== Gpkow, G-patch domain and KOW motifs-containing protein in Rattus norvegicus ==

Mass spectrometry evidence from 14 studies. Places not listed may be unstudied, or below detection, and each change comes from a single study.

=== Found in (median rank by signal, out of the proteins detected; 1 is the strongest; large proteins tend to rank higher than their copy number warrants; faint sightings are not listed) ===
primitive heart tube  #1600 of 7100 (1 study)
R28 cells  #1300 of 4200 (1 study)
heart primordium  #1700 of 7200 (1 study)
bone marrow mesenchymal stromal cells  #2100 of 7300 (1 study)
PC12 cells  #2200 of 3700 (2 studies, 2100 to 2200)
cardiomyocytes  #2500 of 4000 (1 study)
kidney  #3600 of 7600 (2 studies, 3500 to 3800)
INS-1E cells  #4400 of 10000 (1 study)
INS-1 cells  #3200 of 5000 (1 study)
cultured neuronal cells  #3600 of 6300 (1 study)
NR8383 cells  #3700 of 6000 (1 study)
heart  #4200 of 6700 (1 study)
neurointermediate lobe of pituitary  #4600 of 7000 (1 study)

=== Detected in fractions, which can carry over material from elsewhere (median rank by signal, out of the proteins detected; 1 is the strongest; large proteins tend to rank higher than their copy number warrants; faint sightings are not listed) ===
INS-1E cells, membranes  #2300 of 9300 (1 study)

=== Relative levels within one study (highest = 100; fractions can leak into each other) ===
fractions of INS-1E cells: membranes 100, nucleus 61, whole 36, cytoplasm 6

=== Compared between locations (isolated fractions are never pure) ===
Rattus norvegicus INS-1E cells | cytoplasm vs total lysate | 9.4× lower (n=3)
Rattus norvegicus INS-1E cells | membrane fraction vs total lysate | 2.2× higher (n=3)
Rattus norvegicus INS-1E cells | nucleus vs total lysate | 1.6× higher (n=3)